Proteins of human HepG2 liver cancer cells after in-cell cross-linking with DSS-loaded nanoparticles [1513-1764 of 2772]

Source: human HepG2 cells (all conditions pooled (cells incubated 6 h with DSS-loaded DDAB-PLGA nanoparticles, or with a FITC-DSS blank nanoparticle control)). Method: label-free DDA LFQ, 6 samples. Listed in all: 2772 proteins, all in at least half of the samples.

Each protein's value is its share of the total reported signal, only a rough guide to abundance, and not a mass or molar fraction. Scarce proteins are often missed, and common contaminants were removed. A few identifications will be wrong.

* SYPL1 — 52 ppm
* PFDN6 — 52 ppm
* ABHD10 — 52 ppm
* ELAC2 — 52 ppm
* MPRIP — 52 ppm
* MRPS23 — 52 ppm
* MFF — 52 ppm
* TXNL1 — 51 ppm
* TRIM25 — 51 ppm
* STK26/STK25 — 51 ppm
* UBTF — 51 ppm
* MRPS2 — 51 ppm
* PERP — 51 ppm
* PACSIN3 — 51 ppm
* PRPF31 — 51 ppm
* TOR1AIP2 — 51 ppm
* RPRD1A — 51 ppm
* RBM26 — 50 ppm
* PPID — 50 ppm
* MOV10 — 50 ppm
* ENAH — 50 ppm
* RFC3 — 50 ppm
* HK2 — 50 ppm
* UFD1 — 50 ppm
* PFKL — 50 ppm
* GLRX3 — 50 ppm
* NPTN — 50 ppm
* UBE2I — 50 ppm
* NELFCD — 50 ppm
* ROCK2 — 50 ppm
* SORD — 50 ppm
* MRPS22 — 50 ppm
* CIAPIN1 — 50 ppm
* NUDT5 — 49 ppm
* CMSS1 — 49 ppm
* FKBP2 — 49 ppm
* AXL — 49 ppm
* UHRF1 — 49 ppm
* EXOSC6 — 49 ppm
* LUC7L3 — 49 ppm
* HPD — 49 ppm
* UTP4 — 49 ppm
* PRPS1 — 49 ppm
* GPS1 — 49 ppm
* DNAJC10 — 48 ppm
* NDUFAF4 — 48 ppm
* PML — 48 ppm
* DDX19B/DDX19A — 48 ppm
* EXOSC8 — 48 ppm
* RCN2 — 48 ppm
* HNRNPLL — 48 ppm
* COPS4 — 48 ppm
* SYMPK — 48 ppm
* PTRH2 — 47 ppm
* EMC2 — 47 ppm
* RER1 — 47 ppm
* PLD3 — 47 ppm
* NEDD8 — 47 ppm
* GRHPR — 47 ppm
* SLC25A12 — 47 ppm
* POLDIP3 — 47 ppm
* POFUT1 — 47 ppm
* IRF2BP2 — 47 ppm
* IWS1 — 47 ppm
* VASN — 47 ppm
* RBM12 — 47 ppm
* SUPT6H — 47 ppm
* SREK1 — 47 ppm
* NUP88 — 47 ppm
* CLPB — 47 ppm
* ALCAM — 46 ppm
* NOP10 — 46 ppm
* PUS7 — 46 ppm
* TNKS1BP1 — 46 ppm
* MRPL37 — 46 ppm
* RFC5 — 46 ppm
* POLR2A — 46 ppm
* SEC23B — 46 ppm
* ITGB5 — 46 ppm
* RCL1 — 46 ppm
* NSFL1C — 46 ppm
* FKBP1A — 46 ppm
* LRPAP1 — 46 ppm
* CAPN1 — 46 ppm
* ABCD1 — 45 ppm
* ACOT9 — 45 ppm
* METAP1 — 45 ppm
* DHCR7 — 45 ppm
* PWP2 — 45 ppm
* XPO7 — 45 ppm
* NDUFA12 — 45 ppm
* UBE2V1/UBE2V2 — 45 ppm
* EIF4A2 — 45 ppm
* ALDH3A2 — 45 ppm
* BLVRA — 45 ppm
* RAB3GAP2 — 45 ppm
* TRAM1 — 45 ppm
* G6PD — 45 ppm
* SPCS1 — 45 ppm
* GSR — 45 ppm
* EIF3J — 45 ppm
* PAK1IP1 — 45 ppm
* JAGN1 — 44 ppm
* FKBP9 — 44 ppm
* REXO2 — 44 ppm
* WDHD1 — 44 ppm
* CLPX — 44 ppm
* GATD3 — 44 ppm
* CD99 — 44 ppm
* NAA10 — 44 ppm
* GNAI3 — 44 ppm
* SPECC1 — 44 ppm
* PKN2 — 44 ppm
* PPP1R10 — 44 ppm
* UTP20 — 44 ppm
* LSM12 — 44 ppm
* ATXN10 — 44 ppm
* UGP2 — 44 ppm
* NDUFS7 — 44 ppm
* THOC6 — 43 ppm
* MRPL45 — 43 ppm
* LEMD2 — 43 ppm
* IK — 43 ppm
* MDC1 — 43 ppm
* MBNL1 — 43 ppm
* PRP4K — 43 ppm
* LSM3 — 43 ppm
* SH3GLB1 — 43 ppm
* AP2S1 — 43 ppm
* PHIP — 43 ppm
* DSC2/DSC3/DSC1 — 43 ppm
* YBX3 — 43 ppm
* SCAF11 — 43 ppm
* GBA1 — 43 ppm
* SKP1 — 43 ppm
* DYNC1I2 — 43 ppm
* COX20 — 43 ppm
* MRPS34 — 42 ppm
* DDT/DDTL — 42 ppm
* COTL1 — 42 ppm
* YTHDF3 — 42 ppm
* PDAP1 — 42 ppm
* RBM4 — 42 ppm
* NFIC — 42 ppm
* TP53BP1 — 42 ppm
* NUCB2 — 42 ppm
* NUP50 — 42 ppm
* PSMD14 — 42 ppm
* SMS — 42 ppm
* MAGED2 — 42 ppm
* MCFD2 — 42 ppm
* PRKACA/PRKACB — 42 ppm
* CDIPT — 42 ppm
* EMC7 — 41 ppm
* LAMA5 — 41 ppm
* POLR2C — 41 ppm
* RIGI — 41 ppm
* HGS — 41 ppm
* NFS1 — 41 ppm
* NDUFB5 — 41 ppm
* GGH — 41 ppm
* RING1 — 41 ppm
* DYNLRB1/DYNLRB2 — 41 ppm
* MAN2A1 — 40 ppm
* NIPSNAP2 — 40 ppm
* WDR26 — 40 ppm
* SEPTIN10 — 40 ppm
* ARF5 — 40 ppm
* TIMM9 — 40 ppm
* CNOT1 — 40 ppm
* TJP1 — 40 ppm
* HPRT1 — 40 ppm
* LAMB1 — 40 ppm
* COPS5 — 40 ppm
* SPTBN2 — 40 ppm
* NOL7 — 40 ppm
* NAP1L4 — 40 ppm
* MRPL19 — 39 ppm
* NSA2 — 39 ppm
* PPIC — 39 ppm
* MRPL23 — 39 ppm
* DDRGK1 — 39 ppm
* NDUFA6 — 39 ppm
* RPA2 — 39 ppm
* SNX9 — 39 ppm
* SCAMP1 — 39 ppm
* GALE — 39 ppm
* EIF2A — 39 ppm
* DNAJA3 — 39 ppm
* WRNIP1 — 39 ppm
* SNTB2 — 39 ppm
* AQR — 38 ppm
* SOAT1 — 38 ppm
* NUTF2 — 38 ppm
* VBP1 — 38 ppm
* ATP6V0D1 — 38 ppm
* RRP15 — 38 ppm
* IRF2BP1 — 38 ppm
* KIF11 — 38 ppm
* CDK11B/CDK11A — 38 ppm
* POLR2E — 38 ppm
* NOSIP — 38 ppm
* BZW2 — 38 ppm
* TWF1 — 38 ppm
* USO1 — 38 ppm
* NDC1 — 38 ppm
* THOC5 — 38 ppm
* LBR — 38 ppm
* SDHD — 37 ppm
* MARCHF5 — 37 ppm
* FAM162A — 37 ppm
* DPM3 — 37 ppm
* FANCI — 37 ppm
* NUCKS1 — 37 ppm
* RRAS2 — 37 ppm
* BCS1L — 37 ppm
* MPDU1 — 37 ppm
* ADSL — 37 ppm
* VPS13D — 37 ppm
* LSM4 — 37 ppm
* PPOX — 37 ppm
* OGT — 37 ppm
* PRNP — 37 ppm
* RHEB — 37 ppm
* GNS — 37 ppm
* GNAI1 — 37 ppm
* RPRD1B — 37 ppm
* DNAJC13 — 37 ppm
* BCAT2 — 37 ppm
* ARL1 — 37 ppm
* MRPS15 — 37 ppm
* NDUFS6 — 37 ppm
* NDUFA13 — 37 ppm
* DNAJC19 — 37 ppm
* OXSR1 — 37 ppm
* LIG3 — 36 ppm
* HTATSF1 — 36 ppm
* CPNE8 — 36 ppm
* GAPVD1 — 36 ppm
* CD46 — 36 ppm
* NIPBL — 36 ppm
* TIMM8A — 36 ppm
* PHF6 — 36 ppm
* KLC1 — 36 ppm
* PFN2 — 36 ppm
* AGMAT — 36 ppm
* GBE1 — 36 ppm
* SCAMP2 — 36 ppm
* CARS1 — 36 ppm
* NPLOC4 — 36 ppm
* GLB1 — 36 ppm
* MRPL47 — 36 ppm